Cysteine-free versus cysteine-containing medium in human HEK293T cells with LRRC58 knockdown: proteome changes

HEK293T cells depleted of LRRC58 by siRNA were cultured for 24 h either without cysteine or with cysteine. LRRC58 is a substrate receptor for cullin-RING ubiquitin ligases that normally accumulates during cysteine starvation and promotes degradation of cysteine dioxygenase (CDO1). This comparison shows the cysteine-starvation response when LRRC58 is reduced.

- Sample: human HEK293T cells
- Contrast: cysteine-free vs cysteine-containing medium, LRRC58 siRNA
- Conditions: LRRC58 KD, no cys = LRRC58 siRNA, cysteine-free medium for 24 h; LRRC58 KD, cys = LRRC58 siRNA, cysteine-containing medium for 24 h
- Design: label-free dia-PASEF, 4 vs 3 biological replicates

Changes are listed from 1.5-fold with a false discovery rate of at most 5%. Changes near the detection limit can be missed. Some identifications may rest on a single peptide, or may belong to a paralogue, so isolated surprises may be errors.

Of 5540 proteins compared, 37 were higher and 25 lower in “LRRC58 KD, no cys” than in “LRRC58 KD, cys”.

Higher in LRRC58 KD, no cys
Gene	Protein name	Factor	Replicates agreeing
MT1X	Metallothionein-1X	11x	4/4
ATF4	Cyclic AMP-dependent transcription factor ATF-4	6.2x	4/4
RAPGEF2	Rap guanine nucleotide exchange factor 2	4.6x	3/3
CEBPB	CCAAT/enhancer-binding protein beta	3.9x	4/4
IFRD1	Interferon-related developmental regulator 1	3x	4/4
ASNS	Asparagine synthetase [glutamine-hydrolyzing]	2.8x	4/4
SESN2	Sestrin-2	2.8x	4/4
GYG1	Glycogenin-1	2.6x	4/4
PTPN18	Tyrosine-protein phosphatase non-receptor type 18	2.6x	4/4
CTH	Cystathionine gamma-lyase	2.6x	4/4
PSAT1	Phosphoserine aminotransferase	2.5x	4/4
SLIT2	Slit homolog 2 protein	2.4x	4/4
NHSL1	NHS-like protein 1	2.3x	4/4
ATF3	Cyclic AMP-dependent transcription factor ATF-3	2.3x	4/4
PSPH	Phosphoserine phosphatase	2.1x	4/4
MRPS18C	Small ribosomal subunit protein bS18m	2.1x	4/4
MID1IP1	Mid1-interacting protein 1	2.1x	4/4
MRPS18A	Large ribosomal subunit protein mL66	2x	4/4
EIF4EBP1	Eukaryotic translation initiation factor 4E-binding protein 1	1.9x	4/4
OXLD1	Oxidoreductase-like domain-containing protein 1	1.9x	4/4
PLD3	5'-3' exonuclease PLD3	1.9x	4/4
COA5	Cytochrome c oxidase assembly factor 5	1.8x	4/4
CYCS	Cytochrome c	1.8x	4/4
AGA	N(4)-(beta-N-acetylglucosaminyl)-L-asparaginase	1.8x	4/4
SLC7A1	High affinity cationic amino acid transporter 1	1.7x	4/4
MAP9	Microtubule-associated protein 9	1.7x	4/4
MCM2	DNA replication licensing factor MCM2	1.7x	4/4
MCM7	DNA replication licensing factor MCM7	1.7x	4/4
MCM5	DNA replication licensing factor MCM5	1.7x	4/4
ZNF574	Zinc finger protein 574	1.6x	4/4
SLC3A2	Amino acid transporter heavy chain SLC3A2	1.6x	4/4
PLBD2	Putative phospholipase B-like 2	1.6x	4/4
MRPL32	Large ribosomal subunit protein bL32m	1.6x	4/4
SDE2	Splicing regulator SDE2	1.6x	4/4
GRIP1	Glutamate receptor-interacting protein 1	1.6x	4/4
GARS1	Glycine--tRNA ligase	1.6x	4/4
SLC7A5	Large neutral amino acids transporter small subunit 1	1.5x	4/4

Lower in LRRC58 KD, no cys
Gene name	Protein	Factor	Replicates agreeing
CHCHD2	Coiled-coil-helix-coiled-coil-helix domain-containing protein 2	3x	4/4
GLUL	Glutamine synthetase	2.9x	4/4
CRELD1	Protein disulfide isomerase CRELD1	2.9x	4/4
SDHAF2	Succinate dehydrogenase assembly factor 2, mitochondrial	2.9x	4/4
AMD1	S-adenosylmethionine decarboxylase proenzyme	2.5x	4/4
SLC2A1	Solute carrier family 2, facilitated glucose transporter member 1	2.1x	4/4
LAMB1	Laminin subunit beta-1	2x	4/4
KDM5C	Lysine-specific demethylase 5C	2x	4/4
SUMF1	Formylglycine-generating enzyme	1.9x	4/4
AURKA	Aurora kinase A	1.9x	4/4
ANKRD10	Ankyrin repeat domain-containing protein 10	1.8x	4/4
PBXIP1	Pre-B-cell leukemia transcription factor-interacting protein 1	1.8x	4/4
LRPAP1	Alpha-2-macroglobulin receptor-associated protein	1.7x	4/4
CDC25C	M-phase inducer phosphatase 3	1.7x	4/4
OCLN	Occludin	1.7x	4/4
SDCBP	Syntenin-1	1.7x	4/4
KHDC4	KH homology domain-containing protein 4	1.7x	4/4
LAMC1	Laminin subunit gamma-1	1.7x	4/4
KPNA2	Importin subunit alpha-1	1.7x	4/4
APP	Amyloid-beta precursor protein	1.7x	4/4
EIF5	Eukaryotic translation initiation factor 5	1.6x	4/4
RBIS	Ribosomal biogenesis factor	1.5x	4/4
P4HA1	Prolyl 4-hydroxylase subunit alpha-1	1.5x	4/4
SELENOF	Selenoprotein F	1.5x	4/4
ALDOA	Fructose-bisphosphate aldolase A	1.5x	4/4

Cysteine withdrawal still triggers a strong amino-acid starvation response: ATF4, CEBPB, ATF3, SESN2, ASNS, PSAT1, PSPH, cystathionine gamma-lyase and the transporters SLC7A1 and SLC7A5 rise, along with metallothionein MT1X. Glutamine synthetase, CHCHD2, AMD1 and SDHAF2 fall. The overall pattern of change is similar in cysteine-starved control-siRNA cells.